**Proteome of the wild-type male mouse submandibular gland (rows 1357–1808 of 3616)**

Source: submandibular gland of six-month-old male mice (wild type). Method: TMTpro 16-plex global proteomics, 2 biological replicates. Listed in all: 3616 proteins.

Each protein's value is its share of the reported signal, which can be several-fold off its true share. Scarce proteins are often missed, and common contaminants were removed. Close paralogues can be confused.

| gene name | description | abundance (ppm) |
| --- | --- | --- |
| Dnaja1 | DnaJ homolog subfamily A member 1 | 120 |
| Bag3 | BAG family molecular chaperone regulator 3 | 120 |
| P01644 | Ig kappa chain V-V region HP R16.7 | 120 |
| Snx5 | Sorting nexin-5 | 120 |
| Eif4h | Eukaryotic translation initiation factor 4H | 120 |
| Mcts1 | Malignant T-cell-amplified sequence 1 | 120 |
| Slc25a35 | Solute carrier family 25 member 35 | 120 |
| Arl6ip5 | PRA1 family protein 3 | 120 |
| Epb41l1 | Band 4.1-like protein 1 | 120 |
| Otub1 | Ubiquitin thioesterase OTUB1 | 120 |
| Pdlim3 | PDZ and LIM domain protein 3 | 120 |
| Rab3gap1 | Rab3 GTPase-activating protein catalytic subunit | 120 |
| Oxsr1 | Serine/threonine-protein kinase OSR1 | 120 |
| Rufy1 | RUN and FYVE domain-containing protein 1 | 120 |
| Abi1 | Abl interactor 1 | 120 |
| Pvalb | Parvalbumin alpha | 120 |
| Pdhx | Pyruvate dehydrogenase protein X component, mitochondrial | 120 |
| Csnk1a1 | Casein kinase I isoform alpha | 120 |
| Mpi | Mannose-6-phosphate isomerase | 110 |
| Rai14 | Ankycorbin | 110 |
| Parp1 | Poly [ADP-ribose] polymerase 1 | 110 |
| Rbp1 | Retinol-binding protein 1 | 110 |
| Fech | Ferrochelatase, mitochondrial | 110 |
| Kif21a | Kinesin-like protein KIF21A | 110 |
| Cog1 | Conserved oligomeric Golgi complex subunit 1 | 110 |
| Nampt | Nicotinamide phosphoribosyltransferase | 110 |
| Skic8 | Superkiller complex protein 8 | 110 |
| Flot1 | Flotillin-1 | 110 |
| Sirt2 | NAD-dependent protein deacetylase sirtuin-2 | 110 |
| Lypla1 | Acyl-protein thioesterase 1 | 110 |
| Fis1 | Mitochondrial fission 1 protein | 110 |
| Ptpa | Serine/threonine-protein phosphatase 2A activator | 110 |
| Sf3a1 | Splicing factor 3A subunit 1 | 110 |
| Atp2b1 | Plasma membrane calcium-transporting ATPase 1 | 110 |
| Ccar1 | Cell division cycle and apoptosis regulator protein 1 | 110 |
| Srrm2 | Serine/arginine repetitive matrix protein 2 | 110 |
| Mlph | Melanophilin | 110 |
| Xdh | Xanthine dehydrogenase/oxidase | 110 |
| Hook1 | Protein Hook homolog 1 | 110 |
| Wasf2 | Actin-binding protein WASF2 | 110 |
| Scpep1 | Retinoid-inducible serine carboxypeptidase | 110 |
| Tppp3 | Tubulin polymerization-promoting protein family member 3 | 110 |
| Acad10 | Acyl-CoA dehydrogenase family member 10 | 110 |
| Fmo2 | Dimethylaniline monooxygenase [N-oxide-forming] 2 | 110 |
| Ubqln1 | Ubiquilin-1 | 110 |
| Cnn3 | Calponin-3 | 110 |
| Gng5 | Guanine nucleotide-binding protein G(I)/G(S)/G(O) subunit gamma-5 | 110 |
| Brk1 | Protein BRICK1 | 110 |
| Zyx | Zyxin | 110 |
| Sae1 | SUMO-activating enzyme subunit 1 | 110 |
| Nhsl3 | NHS-like protein 3 | 110 |
| Setd3 | Actin-histidine N-methyltransferase | 110 |
| Pip4k2c | Phosphatidylinositol 5-phosphate 4-kinase type-2 gamma | 110 |
| Itih4 | Inter alpha-trypsin inhibitor, heavy chain 4 | 110 |
| H3-3a | Histone H3.3 | 110 |
| Farp1 | FERM, ARHGEF and pleckstrin domain-containing protein 1 | 110 |
| Srp9 | Signal recognition particle 9 kDa protein | 110 |
| Gga1 | ADP-ribosylation factor-binding protein GGA1 | 110 |
| Mapk3 | Mitogen-activated protein kinase 3 | 110 |
| Pmpca | Mitochondrial-processing peptidase subunit alpha | 110 |
| Pgrmc2 | Membrane-associated progesterone receptor component 2 | 110 |
| P2rx4 | P2X purinoceptor 4 | 110 |
| Pkp1 | Plakophilin-1 | 110 |
| Muc13 | Mucin-13 | 110 |
| Serpinh1 | Serpin H1 | 110 |
| Top1 | DNA topoisomerase 1 | 110 |
| Colgalt1 | Procollagen galactosyltransferase 1 | 110 |
| Mpp7 | MAGUK p55 subfamily member 7 | 110 |
| Add3 | Gamma-adducin | 110 |
| Col14a1 | Collagen alpha-1(XIV) chain | 110 |
| Btf3l4 | Transcription factor BTF3 homolog 4 | 110 |
| Ca12 | Carbonic anhydrase 12 | 110 |
| Vps26a | Vacuolar protein sorting-associated protein 26A | 110 |
| Srp14 | Signal recognition particle 14 kDa protein | 110 |
| Sf3a3 | Splicing factor 3A subunit 3 | 110 |
| Snx3 | Sorting nexin-3 | 110 |
| Puf60 | Poly(U)-binding-splicing factor PUF60 | 110 |
| Bpgm | Bisphosphoglycerate mutase | 110 |
| Cops6 | COP9 signalosome complex subunit 6 | 110 |
| Pam | Peptidyl-glycine alpha-amidating monooxygenase | 110 |
| Eftud2 | 116 kDa U5 small nuclear ribonucleoprotein component | 110 |
| Ykt6 | Synaptobrevin homolog YKT6 | 110 |
| Pds5a | Sister chromatid cohesion protein PDS5 homolog A | 100 |
| Surf4 | Surfeit locus protein 4 | 100 |
| Larp1 | La-related protein 1 | 100 |
| Uchl3 | Ubiquitin carboxyl-terminal hydrolase isozyme L3 | 100 |
| Crk | Adapter molecule crk | 100 |
| Tmem109 | Voltage-gated monoatomic cation channel TMEM109 | 100 |
| Col18a1 | Collagen alpha-1(XVIII) chain | 100 |
| Galk2 | N-acetylgalactosamine kinase | 100 |
| Prps1 | Ribose-phosphate pyrophosphokinase 1 | 100 |
| Gtf2i | General transcription factor II-I | 100 |
| Akr1b8 | Aldose reductase-related protein 2 | 100 |
| Isoc1 | Isochorismatase domain-containing protein 1 | 100 |
| Rangap1 | Ran GTPase-activating protein 1 | 100 |
| Lamp1 | Lysosome-associated membrane glycoprotein 1 | 100 |
| Hnrnpul1 | Heterogeneous nuclear ribonucleoprotein U-like protein 1 | 100 |
| Bin1 | Myc box-dependent-interacting protein 1 | 100 |
| Ace | Angiotensin-converting enzyme | 100 |
| Myg1 | MYG1 exonuclease | 100 |
| Sorbs3 | Vinexin | 100 |
| Spcs1 | Signal peptidase complex subunit 1 | 100 |
| Gmfb | Glia maturation factor beta | 100 |
| Dusp3 | Dual specificity protein phosphatase 3 | 100 |
| Man2c1 | Alpha-mannosidase 2C1 | 100 |
| Esyt2 | Extended synaptotagmin-2 | 100 |
| Eif3k | Eukaryotic translation initiation factor 3 subunit K | 100 |
| Ybx3 | Y-box-binding protein 3 | 100 |
| Bckdha | 2-oxoisovalerate dehydrogenase subunit alpha, mitochondrial | 100 |
| Cops2 | COP9 signalosome complex subunit 2 | 100 |
| Smarcc2 | SWI/SNF complex subunit SMARCC2 | 100 |
| Acp3 | Prostatic acid phosphatase | 100 |
| Dbnl | Drebrin-like protein | 100 |
| Ndufb11 | NADH dehydrogenase [ubiquinone] 1 beta subcomplex subunit 11, mitochondrial | 100 |
| Lmf1 | Lipase maturation factor 1 | 100 |
| Gde1 | Glycerophosphodiester phosphodiesterase 1 | 100 |
| Ehd3 | EH domain-containing protein 3 | 100 |
| Uqcrq | Cytochrome b-c1 complex subunit 8 | 100 |
| Ndufb9 | NADH dehydrogenase [ubiquinone] 1 beta subcomplex subunit 9 | 100 |
| Bpnt2 | Golgi-resident adenosine 3',5'-bisphosphate 3'-phosphatase | 100 |
| Suox | Sulfite oxidase, mitochondrial | 100 |
| Capza1 | F-actin-capping protein subunit alpha-1 | 100 |
| Tial1 | Nucleolysin TIAR | 100 |
| Apex1 | DNA repair nuclease/redox regulator APEX1 | 100 |
| Gda | Guanine deaminase | 100 |
| Psmb5 | Proteasome subunit beta type-5 | 100 |
| Dynll2 | Dynein light chain 2, cytoplasmic | 100 |
| Cog4 | Conserved oligomeric Golgi complex subunit 4 | 100 |
| F11r | Junctional adhesion molecule A | 100 |
| Stat1 | Signal transducer and activator of transcription 1 | 100 |
| Acsl5 | Long-chain-fatty-acid--CoA ligase 5 | 100 |
| Sephs1 | Selenide, water dikinase 1 | 99 |
| Chmp5 | Charged multivesicular body protein 5 | 99 |
| Stx5 | Syntaxin-5 | 99 |
| Arfgef3 | Brefeldin A-inhibited guanine nucleotide-exchange protein 3 | 99 |
| Ufsp2 | Ufm1-specific protease 2 | 99 |
| Fxr1 | RNA-binding protein FXR1 | 99 |
| Denr | Density-regulated protein | 99 |
| Sltm | SAFB-like transcription modulator | 99 |
| Eif2b5 | Translation initiation factor eIF2B subunit epsilon | 99 |
| Myo1b | Unconventional myosin-Ib | 98 |
| Prkag1 | 5'-AMP-activated protein kinase subunit gamma-1 | 98 |
| Lpp | Lipoma-preferred partner homolog | 98 |
| Farp2 | FERM, ARHGEF and pleckstrin domain-containing protein 2 | 98 |
| Iah1 | Isoamyl acetate-hydrolyzing esterase 1 homolog | 98 |
| Ighg1 | Ig gamma-1 chain C region, membrane-bound form | 98 |
| Usp4 | Ubiquitin carboxyl-terminal hydrolase 4 | 98 |
| Nudt4 | Diphosphoinositol polyphosphate phosphohydrolase 2 | 98 |
| Nherf2 | Na(+)/H(+) exchange regulatory cofactor NHE-RF2 | 98 |
| Snx12 | Sorting nexin-12 | 98 |
| Hsd17b11 | Estradiol 17-beta-dehydrogenase 11 | 98 |
| Pfdn2 | Prefoldin subunit 2 | 98 |
| Cyp20a1 | Cytochrome P450 20A1 | 98 |
| Mprip | Myosin phosphatase Rho-interacting protein | 97 |
| Syap1 | Synapse-associated protein 1 | 97 |
| Pxn | Paxillin | 97 |
| Pdk1 | [Pyruvate dehydrogenase (acetyl-transferring)] kinase isozyme 1, mitochondrial | 97 |
| Rbm25 | RNA-binding protein 25 | 97 |
| Ssr3 | Translocon-associated protein subunit gamma | 97 |
| Unc45a | Protein unc-45 homolog A | 96 |
| Acat2 | Acetyl-CoA acetyltransferase, cytosolic | 96 |
| Ist1 | IST1 homolog | 96 |
| Arhgef10l | Rho guanine nucleotide exchange factor 10-like protein | 96 |
| Cox6a1 | Cytochrome c oxidase subunit 6A1, mitochondrial | 96 |
| Plin1 | Perilipin-1 | 96 |
| Apip | Methylthioribulose-1-phosphate dehydratase | 96 |
| Nt5c3a | Cytosolic 5'-nucleotidase 3A | 95 |
| Hint2 | Adenosine 5'-monophosphoramidase HINT2 | 95 |
| G3bp2 | Ras GTPase-activating protein-binding protein 2 | 95 |
| Sh3glb1 | Endophilin-B1 | 95 |
| Gosr2 | Golgi SNAP receptor complex member 2 | 95 |
| Ppid | Peptidyl-prolyl cis-trans isomerase D | 95 |
| Lss | Lanosterol synthase | 95 |
| Acot9 | Acyl-coenzyme A thioesterase 9, mitochondrial | 94 |
| Arfgap1 | ADP-ribosylation factor GTPase-activating protein 1 | 94 |
| Grn | Progranulin | 94 |
| Pfkp | ATP-dependent 6-phosphofructokinase, platelet type | 94 |
| Arfgef1 | Brefeldin A-inhibited guanine nucleotide-exchange protein 1 | 94 |
| Tgfb1i1 | Transforming growth factor beta-1-induced transcript 1 protein | 94 |
| Ppp1cb | Serine/threonine-protein phosphatase PP1-beta catalytic subunit | 94 |
| Inmt | Indolethylamine N-methyltransferase | 94 |
| Mecp2 | Methyl-CpG-binding protein 2 | 94 |
| Coasy | Bifunctional coenzyme A synthase | 94 |
| Ndufb8 | NADH dehydrogenase [ubiquinone] 1 beta subcomplex subunit 8, mitochondrial | 94 |
| Marcks | Myristoylated alanine-rich C-kinase substrate | 94 |
| Eps8l2 | Epidermal growth factor receptor kinase substrate 8-like protein 2 | 94 |
| Erlec1 | Endoplasmic reticulum lectin 1 | 94 |
| Odr4 | Protein odr-4 homolog | 93 |
| Atp5f1d | ATP synthase F(1) complex subunit delta, mitochondrial | 93 |
| Gclc | Glutamate--cysteine ligase catalytic subunit | 93 |
| Hcfc1 | Host cell factor 1 | 93 |
| Rabggta | Geranylgeranyl transferase type-2 subunit alpha | 93 |
| Tln2 | Talin-2 | 93 |
| Acsm1 | Acyl-coenzyme A synthetase ACSM1, mitochondrial | 92 |
| Src | Proto-oncogene tyrosine-protein kinase Src | 92 |
| Mup5 | Major urinary protein 5 | 92 |
| Man1a1 | Mannosyl-oligosaccharide 1,2-alpha-mannosidase IA | 92 |
| Atp9a | Probable phospholipid-transporting ATPase IIA | 92 |
| Cd151 | CD151 antigen | 92 |
| As3mt | Arsenite methyltransferase | 92 |
| Timm13 | Mitochondrial import inner membrane translocase subunit Tim13 | 92 |
| Chchd2 | Coiled-coil-helix-coiled-coil-helix domain-containing protein 2 | 92 |
| Vps45 | Vacuolar protein sorting-associated protein 45 | 91 |
| Cyrib | CYFIP-related Rac1 interactor B | 91 |
| Abracl | Costars family protein ABRACL | 91 |
| Tom1 | Target of Myb1 membrane trafficking protein | 91 |
| Gpt2 | Alanine aminotransferase 2 | 90 |
| Macrod1 | ADP-ribose glycohydrolase MACROD1 | 90 |
| Uchl5 | Ubiquitin carboxyl-terminal hydrolase isozyme L5 | 90 |
| Ssrp1 | FACT complex subunit SSRP1 | 90 |
| Nhlrc2 | NHL repeat-containing protein 2 | 90 |
| Arfgap2 | ADP-ribosylation factor GTPase-activating protein 2 | 90 |
| Baiap2l1 | BAR/IMD domain-containing adapter protein 2-like 1 | 90 |
| Larp4 | La-related protein 4 | 90 |
| Gaa | Lysosomal alpha-glucosidase | 90 |
| Arrb1 | Beta-arrestin-1 | 90 |
| Rheb | GTP-binding protein Rheb | 90 |
| Rabl6 | Rab-like protein 6 | 90 |
| Smu1 | WD40 repeat-containing protein SMU1 | 90 |
| Drg2 | Developmentally-regulated GTP-binding protein 2 | 90 |
| Mta2 | Metastasis-associated protein MTA2 | 89 |
| Arpc5l | Actin-related protein 2/3 complex subunit 5-like protein | 89 |
| Ptgr3 | Prostaglandin reductase-3 | 89 |
| Slc26a2 | Sulfate transporter | 89 |
| Smarca5 | SWI/SNF-related matrix-associated actin-dependent regulator of chromatin subfamily A member 5 | 89 |
| Vps36 | Vacuolar protein-sorting-associated protein 36 | 89 |
| Tfrc | Transferrin receptor protein 1 | 89 |
| Itga3 | Integrin alpha-3 | 88 |
| Usp7 | Ubiquitin carboxyl-terminal hydrolase 7 | 88 |
| Stxbp3 | Syntaxin-binding protein 3 | 88 |
| Sri | Sorcin | 88 |
| Prkca | Protein kinase C alpha type | 88 |
| Vps29 | Vacuolar protein sorting-associated protein 29 | 88 |
| Syne2 | Nesprin-2 | 88 |
| Lmf2 | Lipase maturation factor 2 | 88 |
| Aarsd1 | Alanyl-tRNA editing protein Aarsd1 | 88 |
| Lrrc57 | Leucine-rich repeat-containing protein 57 | 88 |
| Pml | Protein PML | 88 |
| Efl1 | Elongation factor-like GTPase 1 | 88 |
| Plbd2 | Putative phospholipase B-like 2 | 87 |
| Atl2 | Atlastin-2 | 87 |
| Ccdc6 | Coiled-coil domain-containing protein 6 | 87 |
| Pakap | PALM2-AKAP2 fusion protein | 87 |
| Col6a6 | Collagen alpha-6(VI) chain | 87 |
| Enpp3 | Ectonucleotide pyrophosphatase/phosphodiesterase family member 3 | 87 |
| Vps25 | Vacuolar protein-sorting-associated protein 25 | 87 |
| Wdr18 | WD repeat-containing protein 18 | 87 |
| Acss2 | Acetyl-coenzyme A synthetase, cytoplasmic | 87 |
| Mapk9 | Mitogen-activated protein kinase 9 | 87 |
| Ero1a | ERO1-like protein alpha | 86 |
| Ap3s1 | AP-3 complex subunit sigma-1 | 86 |
| Atxn2l | Ataxin-2-like protein | 86 |
| Psmd7 | 26S proteasome non-ATPase regulatory subunit 7 | 86 |
| Pex19 | Peroxisomal biogenesis factor 19 | 86 |
| P01878 | Ig alpha chain C region | 86 |
| Stx12 | Syntaxin-12 | 85 |
| Sf1 | Splicing factor 1 | 85 |
| Sfxn2 | Sideroflexin-2 | 85 |
| Bsdc1 | BSD domain-containing protein 1 | 85 |
| Elmo1 | Engulfment and cell motility protein 1 | 85 |
| Kpna3 | Importin subunit alpha-4 | 85 |
| Cluh | Clustered mitochondria protein homolog | 85 |
| Tsg101 | Tumor susceptibility gene 101 protein | 85 |
| Cryz | Quinone oxidoreductase | 85 |
| Celf1 | CUGBP Elav-like family member 1 | 85 |
| Dnajc11 | DnaJ homolog subfamily C member 11 | 85 |
| Fadd | FAS-associated death domain protein | 84 |
| Alad | Delta-aminolevulinic acid dehydratase | 84 |
| Msra | Mitochondrial peptide methionine sulfoxide reductase | 83 |
| Agfg2 | Arf-GAP domain and FG repeat-containing protein 2 | 83 |
| H2ac21 | Histone H2A type 2-B | 83 |
| Snrpa1 | U2 small nuclear ribonucleoprotein A' | 83 |
| Nit1 | Deaminated glutathione amidase | 83 |
| Ythdf3 | YTH domain-containing family protein 3 | 83 |
| Wdr37 | WD repeat-containing protein 37 | 83 |
| Gbp2 | Guanylate-binding protein 2 | 83 |
| Hsdl2 | Hydroxysteroid dehydrogenase-like protein 2 | 83 |
| Naa15 | N-alpha-acetyltransferase 15, NatA auxiliary subunit | 82 |
| Get3 | ATPase GET3 | 82 |
| Nup155 | Nuclear pore complex protein Nup155 | 82 |
| Gpx4 | Phospholipid hydroperoxide glutathione peroxidase GPX4 | 82 |
| Bag5 | BAG family molecular chaperone regulator 5 | 82 |
| Nt5c | 5'(3')-deoxyribonucleotidase, cytosolic type | 82 |
| Irgm1 | Immunity-related GTPase family M protein 1 | 82 |
| P01864 | Ig gamma-2A chain C region secreted form | 82 |
| C1galt1c1 | C1GALT1-specific chaperone 1 | 82 |
| Nptn | Neuroplastin | 81 |
| Ppp3ca | Protein phosphatase 3 catalytic subunit alpha | 81 |
| Gpr108 | Protein GPR108 | 81 |
| Gls | Glutaminase kidney isoform, mitochondrial | 81 |
| Slmap | Sarcolemmal membrane-associated protein | 81 |
| Srsf6 | Serine/arginine-rich splicing factor 6 | 81 |
| Gna11 | Guanine nucleotide-binding protein subunit alpha-11 | 81 |
| Hmbs | Porphobilinogen deaminase | 81 |
| Thnsl2 | Threonine synthase-like 2 | 81 |
| Hspa4l | Heat shock 70 kDa protein 4L | 81 |
| Tbc1d15 | TBC1 domain family member 15 | 81 |
| Emc1 | ER membrane protein complex subunit 1 | 81 |
| Smap2 | Stromal membrane-associated protein 2 | 81 |
| Safb | Scaffold attachment factor B1 | 80 |
| C4b | Complement C4-B | 80 |
| Dhrs1 | Dehydrogenase/reductase SDR family member 1 | 80 |
| Snrpb2 | U2 small nuclear ribonucleoprotein B'' | 80 |
| Snap23 | Synaptosomal-associated protein 23 | 80 |
| Pitpnb | Phosphatidylinositol transfer protein beta isoform | 80 |
| Plcd1 | 1-phosphatidylinositol 4,5-bisphosphate phosphodiesterase delta-1 | 80 |
| Isoc2a | Isochorismatase domain-containing protein 2A | 80 |
| Rbm8a | RNA-binding protein 8A | 80 |
| Skt | Sickle tail protein | 80 |
| Cd44 | CD44 antigen | 80 |
| Ppp2r2a | Serine/threonine-protein phosphatase 2A 55 kDa regulatory subunit B alpha isoform | 80 |
| Supt5h | Transcription elongation factor SPT5 | 79 |
| Slk | STE20-like serine/threonine-protein kinase | 79 |
| Itpa | Inosine triphosphate pyrophosphatase | 79 |
| Slc9a1 | Sodium/hydrogen exchanger 1 | 79 |
| Rbm39 | RNA-binding protein 39 | 79 |
| Ddx6 | Probable ATP-dependent RNA helicase DDX6 | 79 |
| Dek | Protein DEK | 79 |
| F2 | Prothrombin | 79 |
| Pafah1b2 | Platelet-activating factor acetylhydrolase IB subunit alpha2 | 79 |
| Nudt21 | Cleavage and polyadenylation specificity factor subunit 5 | 79 |
| Bzw2 | eIF5-mimic protein 1 | 79 |
| Anp32e | Acidic leucine-rich nuclear phosphoprotein 32 family member E | 78 |
| Ndufa11 | NADH dehydrogenase [ubiquinone] 1 alpha subcomplex subunit 11 | 78 |
| Serpinc1 | Antithrombin-III | 78 |
| Ptrh2 | Peptidyl-tRNA hydrolase 2, mitochondrial | 78 |
| Eif6 | Eukaryotic translation initiation factor 6 | 78 |
| Uba3 | NEDD8-activating enzyme E1 catalytic subunit | 78 |
| Chid1 | Chitinase domain-containing protein 1 | 78 |
| Trabd | TraB domain-containing protein | 78 |
| Fkbp5 | Peptidyl-prolyl cis-trans isomerase FKBP5 | 78 |
| Ctps2 | CTP synthase 2 | 78 |
| Rab5b | Ras-related protein Rab-5B | 78 |
| Ndufb6 | NADH dehydrogenase [ubiquinone] 1 beta subcomplex subunit 6 | 78 |
| Nploc4 | Nuclear protein localization protein 4 homolog | 78 |
| Slc35b2 | Adenosine 3'-phospho 5'-phosphosulfate transporter 1 | 77 |
| Lamc3 | Laminin subunit gamma-3 | 77 |
| Prpf40a | Pre-mRNA-processing factor 40 homolog A | 77 |
| Sgsm3 | Small G protein signaling modulator 3 | 77 |
| Nop58 | Nucleolar protein 58 | 77 |
| Tcerg1 | Transcription elongation regulator 1 | 77 |
| Faf2 | FAS-associated factor 2 | 77 |
| Bola2 | BolA-like protein 2 | 77 |
| Zc3hav1 | Zinc finger CCCH-type antiviral protein 1 | 76 |
| Gnb1 | Guanine nucleotide-binding protein G(I)/G(S)/G(T) subunit beta-1 | 76 |
| Magohb | Protein mago nashi homolog 2 | 76 |
| Ago2 | Protein argonaute-2 | 76 |
| Snrpd3 | Small nuclear ribonucleoprotein Sm D3 | 76 |
| Prpf6 | Pre-mRNA-processing factor 6 | 76 |
| Rigi | Antiviral innate immune response receptor RIG-I | 76 |
| Bsg | Basigin | 76 |
| Aqp5 | Aquaporin-5 | 76 |
| Ndufa3 | NADH dehydrogenase [ubiquinone] 1 alpha subcomplex subunit 3 | 76 |
| Rtn4 | Reticulon-4 | 76 |
| Vps33b | Vacuolar protein sorting-associated protein 33B | 76 |
| Emc2 | ER membrane protein complex subunit 2 | 76 |
| Aak1 | AP2-associated protein kinase 1 | 75 |
| Shtn1 | Shootin-1 | 75 |
| Atp2c1 | Calcium-transporting ATPase type 2C member 1 | 75 |
| Myo10 | Unconventional myosin-X | 75 |
| Itpr1 | Inositol 1,4,5-trisphosphate-gated calcium channel ITPR1 | 75 |
| Alg2 | Alpha-1,3/1,6-mannosyltransferase ALG2 | 75 |
| Klc3 | Kinesin light chain 3 | 74 |
| Mbnl2 | Muscleblind-like protein 2 | 74 |
| Acsl3 | Fatty acid CoA ligase Acsl3 | 74 |
| Akr1c13 | Aldo-keto reductase family 1 member C13 | 74 |
| Tbcd | Tubulin-specific chaperone D | 74 |
| Cog7 | Conserved oligomeric Golgi complex subunit 7 | 74 |
| Rab4a | Ras-related protein Rab-4A | 74 |
| Tmx1 | Thioredoxin-related transmembrane protein 1 | 74 |
| Pik3r1 | Phosphatidylinositol 3-kinase regulatory subunit alpha | 74 |
| Tsc22d1 | TSC22 domain family protein 1 | 74 |
| Nudcd1 | NudC domain-containing protein 1 | 74 |
| Pgap1 | GPI inositol-deacylase | 74 |
| Nsun2 | RNA cytosine C(5)-methyltransferase NSUN2 | 73 |
| Mpc1 | Mitochondrial pyruvate carrier 1 | 73 |
| Hprt1 | Hypoxanthine-guanine phosphoribosyltransferase | 73 |
| Mgat2 | Alpha-1,6-mannosyl-glycoprotein 2-beta-N-acetylglucosaminyltransferase | 73 |
| Apool | MICOS complex subunit Mic27 | 73 |
| Dglucy | D-glutamate cyclase, mitochondrial | 73 |
| Chmp2b | Charged multivesicular body protein 2b | 73 |
| Bag6 | Large proline-rich protein BAG6 | 73 |
| Itgav | Integrin alpha-V | 73 |
| Hook2 | Protein Hook homolog 2 | 73 |
| Llgl2 | LLGL scribble cell polarity complex component 2 | 73 |
| Mpc2 | Mitochondrial pyruvate carrier 2 | 73 |
| Fam98b | Protein FAM98B | 73 |
| Ewsr1 | RNA-binding protein EWS | 72 |
| Tcea1 | Transcription elongation factor A protein 1 | 72 |
| Slc25a20 | Mitochondrial carnitine/acylcarnitine carrier protein | 72 |
| Dop1b | Protein DOP1B | 72 |
| Tbca | Tubulin-specific chaperone A | 72 |
| Cfl2 | Cofilin-2 | 72 |
| Stoml2 | Stomatin-like protein 2, mitochondrial | 72 |
| Birc6 | Dual E2 ubiquitin-conjugating enzyme/E3 ubiquitin-protein ligase BIRC6 | 72 |
| Th | Tyrosine 3-monooxygenase | 72 |
| Phf5a | PHD finger-like domain-containing protein 5A | 72 |
| Pfdn1 | Prefoldin subunit 1 | 72 |
| Txlna | Alpha-taxilin | 71 |
| St14 | Suppressor of tumorigenicity 14 protein homolog | 71 |
| Nhlrc3 | NHL repeat-containing protein 3 | 71 |
| Lamtor1 | Ragulator complex protein LAMTOR1 | 71 |
| Faah | Fatty-acid amide hydrolase 1 | 71 |
| Ddx42 | ATP-dependent RNA helicase DDX42 | 71 |
| Arpc1a | Actin-related protein 2/3 complex subunit 1A | 71 |
| Cpsf6 | Cleavage and polyadenylation specificity factor subunit 6 | 71 |
| Pacsin3 | Protein kinase C and casein kinase II substrate protein 3 | 71 |
| Rabep2 | Rab GTPase-binding effector protein 2 | 71 |
| Timm50 | Mitochondrial import inner membrane translocase subunit TIM50 | 71 |
| Usp15 | Ubiquitin carboxyl-terminal hydrolase 15 | 71 |
| Akap12 | A-kinase anchor protein 12 | 71 |
| Pkp4 | Plakophilin-4 | 70 |
| Enpp1 | Ectonucleotide pyrophosphatase/phosphodiesterase family member 1 | 70 |
| Capns1 | Calpain small subunit 1 | 70 |
| Eci2 | Enoyl-CoA delta isomerase 2 | 70 |
| Lsm2 | U6 snRNA-associated Sm-like protein LSm2 | 70 |
| Bag2 | BAG family molecular chaperone regulator 2 | 70 |
| Ilvbl | 2-hydroxyacyl-CoA lyase 2 | 70 |
| Myo1d | Unconventional myosin-Id | 70 |
| Prkacb | cAMP-dependent protein kinase catalytic subunit beta | 70 |
| Lsm7 | U6 snRNA-associated Sm-like protein LSm7 | 70 |
| Itih1 | Inter-alpha-trypsin inhibitor heavy chain H1 | 70 |
| Czib | CXXC motif containing zinc binding protein | 70 |
| Guk1 | Guanylate kinase | 69 |
| Mat2b | Methionine adenosyltransferase 2 subunit beta | 69 |
| Nagk | N-acetyl-D-glucosamine kinase | 69 |
| Sdr39u1 | Epimerase family protein SDR39U1 | 69 |
| Rap1a | Ras-related protein Rap-1A | 69 |
| Naprt | Nicotinate phosphoribosyltransferase | 69 |
| Cr1l | Complement component receptor 1-like protein | 69 |
| Fry | Protein furry homolog | 69 |
| Ppm1g | Protein phosphatase 1G | 68 |
| Stx6 | Syntaxin-6 | 68 |
| Supt16h | FACT complex subunit SPT16 | 68 |
| Rabl3 | Rab-like protein 3 | 68 |
| Prpf31 | U4/U6 small nuclear ribonucleoprotein Prp31 | 68 |
| Csnk2a1 | Casein kinase II subunit alpha | 68 |
| Ddx21 | Nucleolar RNA helicase 2 | 68 |
| Mybbp1a | Myb-binding protein 1A | 68 |
| Uba6 | Ubiquitin-like modifier-activating enzyme 6 | 68 |
| Patj | InaD-like protein | 68 |
| Sh3bgrl2 | SH3 domain-binding glutamic acid-rich-like protein 2 | 68 |
| Pdk3 | [Pyruvate dehydrogenase (acetyl-transferring)] kinase isozyme 3, mitochondrial | 68 |
| Ncstn | Nicastrin | 68 |
| C1galt1 | Glycoprotein-N-acetylgalactosamine 3-beta-galactosyltransferase 1 | 67 |
| Selenoo | Protein adenylyltransferase SelO, mitochondrial | 67 |
| Eef1e1 | Eukaryotic translation elongation factor 1 epsilon-1 | 67 |
| Atp1b3 | Sodium/potassium-transporting ATPase subunit beta-3 | 67 |
| Cops3 | COP9 signalosome complex subunit 3 | 67 |
| Lama3 | Laminin subunit alpha-3 | 67 |
| Myh1 | Myosin-1 | 67 |
| Itih2 | Inter-alpha-trypsin inhibitor heavy chain H2 | 67 |